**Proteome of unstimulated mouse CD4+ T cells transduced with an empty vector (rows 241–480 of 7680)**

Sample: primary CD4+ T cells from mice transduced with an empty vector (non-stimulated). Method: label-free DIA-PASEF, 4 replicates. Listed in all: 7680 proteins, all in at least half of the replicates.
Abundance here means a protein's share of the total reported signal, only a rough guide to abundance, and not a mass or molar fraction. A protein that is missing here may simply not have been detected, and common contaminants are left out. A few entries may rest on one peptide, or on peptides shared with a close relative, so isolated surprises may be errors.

• Ube2d3; 0.091%
• Tardbp; 0.09%
• Rpl23; 0.09%
• Vdac2; 0.09%
• Actr3; 0.09%
• Shmt2; 0.09%
• Fbl; 0.089%
• Tcp1; 0.089%
• Ptprcap; 0.088%
• Dut; 0.087%
• Eif2s1; 0.087%
• Prdx2; 0.086%
• Cct3; 0.086%
• Kpnb1; 0.085%
• Psme1; 0.085%
• Vdac1; 0.085%
• Cct4; 0.085%
• Eef1b; 0.084%
• Rps17; 0.084%
• Rbbp7; 0.084%
• Uba1; 0.083%
• Psma7; 0.083%
• Capza2; 0.082%
• Rcc2; 0.081%
• Ywhaq; 0.081%
• P4hb; 0.081%
• Psmb1; 0.08%
• Srsf2; 0.08%
• Rpl13a; 0.08%
• Capzb; 0.079%
• Erh; 0.079%
• Anxa2; 0.079%
• Pcbp2; 0.078%
• Psma5; 0.078%
• Cs; 0.078%
• Eif1ax; 0.078%
• Rbbp4; 0.078%
• Psma1; 0.077%
• Ube2l3; 0.077%
• Sarnp; 0.076%
• Alyref; 0.076%
• Atp5f1d; 0.076%
• Trim28; 0.076%
• Crip1; 0.075%
• Hmgn2; 0.075%
• Hnrnpf; 0.075%
• Ikzf1; 0.075%
• Cct7; 0.075%
• Psma6; 0.074%
• Rbm8a; 0.074%
• Psma3; 0.074%
• Dek; 0.074%
• Cotl1; 0.073%
• Ssb; 0.073%
• Psat1; 0.073%
• Atp5pb; 0.072%
• Ywhab; 0.072%
• Tpt1; 0.072%
• Rps26; 0.072%
• Cox4i1; 0.071%
• Cdc42; 0.071%
• Rpl35; 0.071%
• H2-D1; 0.071%
• Pebp1; 0.071%
• Rab14; 0.071%
• Stip1; 0.071%
• Psme2; 0.071%
• Top2b; 0.07%
• Wdr1; 0.07%
• Plp2; 0.07%
• Snu13; 0.069%
• Ccar1; 0.069%
• Atic; 0.069%
• Cct2; 0.069%
• Ppp1r18; 0.069%
• Actr2; 0.069%
• Arpc3; 0.069%
• Acp1; 0.069%
• Canx; 0.069%
• Psmb4; 0.068%
• Dhx9; 0.068%
• Pabpc1; 0.068%
• Cct5; 0.067%
• Impdh2; 0.067%
• Capza1; 0.066%
• Hcls1; 0.066%
• Hdac1; 0.065%
• Ezr; 0.065%
• Stat1; 0.065%
• Ppib; 0.065%
• Snrpd1; 0.064%
• Ssr1; 0.064%
• Eif2s3x; 0.064%
• Rab11b; 0.064%
• Nherf1; 0.064%
• Hnrnph1; 0.064%
• Sec61b; 0.063%
• Mcm3; 0.063%
• C1qbp; 0.063%
• Rpn1; 0.063%
• Rpl9; 0.062%
• Cct6a; 0.062%
• Psmb8; 0.062%
• Top2a; 0.062%
• Arf1; 0.062%
• Ube2n; 0.061%
• Mug1; 0.061%
• Arpc5; 0.061%
• Ywhag; 0.06%
• Pfkp; 0.06%
• Npc2; 0.06%
• Ddx21; 0.06%
• Ptpn6; 0.06%
• Hp1bp3; 0.059%
• Fermt3; 0.059%
• Khsrp; 0.059%
• Rsl1d1; 0.059%
• Ube2i; 0.058%
• Bzw2; 0.058%
• Snrpb; 0.058%
• Vars1; 0.058%
• Hprt1; 0.058%
• Fus; 0.058%
• Pdia6; 0.058%
• Tra2b; 0.057%
• Hnrnpa0; 0.057%
• Slc25a4; 0.057%
• Ass1; 0.057%
• Psma4; 0.057%
• Ddx3x; 0.057%
• Fabp5; 0.057%
• Ndc80; 0.056%
• Atp5pd; 0.056%
• Thrap3; 0.056%
• Mcm2; 0.055%
• Nsfl1c; 0.055%
• Rab10; 0.055%
• Actn4; 0.055%
• Pgd; 0.055%
• Cndp2; 0.054%
• Gdi2; 0.054%
• Hspa4; 0.054%
• Elavl1; 0.054%
• Psmb9; 0.054%
• Atp5me; 0.054%
• Nufip2; 0.054%
• Mcm6; 0.054%
• St13; 0.054%
• B2m; 0.054%
• Taldo1; 0.054%
• Fen1; 0.054%
• Prpf19; 0.053%
• Cdk12; 0.053%
• Nop56; 0.053%
• Aco2; 0.053%
• Raly; 0.053%
• Hnrnpul2; 0.053%
• Tma7; 0.052%
• Rps24; 0.052%
• Ube2v2; 0.051%
• Ptges3; 0.051%
• Pdcd4; 0.051%
• Limd2; 0.051%
• Fam162a; 0.051%
• Atp5mk; 0.051%
• Rac1; 0.051%
• Itih4; 0.051%
• Gmfg; 0.051%
• Ppa1; 0.051%
• Cltc; 0.05%
• Spcs2; 0.05%
• Rcc1; 0.05%
• Paics; 0.05%
• Samhd1; 0.049%
• Ppp1ca; 0.049%
• Dnaja2; 0.049%
• Septin9; 0.049%
• Eif4a3; 0.049%
• Sri; 0.049%
• Csrp1; 0.049%
• H1-0; 0.049%
• Sf3b3; 0.049%
• Mybbp1a; 0.048%
• Rhoa; 0.048%
• Mapre1; 0.048%
• Rab3d; 0.048%
• Atp1a1; 0.048%
• Mcm5; 0.048%
• Rpl39; 0.048%
• Snrpf; 0.048%
• 2210010C04Rik; 0.048%
• Glipr2; 0.048%
• Eif2s2; 0.047%
• Cd5; 0.047%
• Txnl1; 0.047%
• Mcm7; 0.047%
• Nop58; 0.047%
• Fkbp3; 0.047%
• Uqcrc2; 0.047%
• Pabpc4; 0.046%
• Abracl; 0.046%
• Fubp1; 0.046%
• Septin1; 0.046%
• Cycs; 0.046%
• Psmb2; 0.046%
• Mki67; 0.046%
• Fh; 0.046%
• Mthfd1; 0.046%
• Fam107b; 0.046%
• Rab7a; 0.046%
• Snrpa; 0.046%
• Prdx3; 0.046%
• Sumo1; 0.046%
• Rab1b; 0.046%
• Chmp4b; 0.045%
• Anxa5; 0.045%
• Rrm1; 0.045%
• Eif3f; 0.045%
• Akr1b1; 0.045%
• Itgb2; 0.045%
• Ak2; 0.045%
• Ssrp1; 0.045%
• Ndufa4; 0.045%
• Ddx39a; 0.045%
• Mtco2; 0.045%
• Ppp2r1a; 0.044%
• Rab5c; 0.044%
• Fn1; 0.044%
• Gstp1; 0.044%
• Rps15; 0.044%
• Lig1; 0.044%
• Idh3a; 0.044%
• Gar1; 0.044%
• Cyb5a; 0.044%
• Eif6; 0.044%
• Cox6b1; 0.044%
• Api5; 0.044%
• Fdps; 0.044%
• Dbi; 0.044%
• Nasp; 0.043%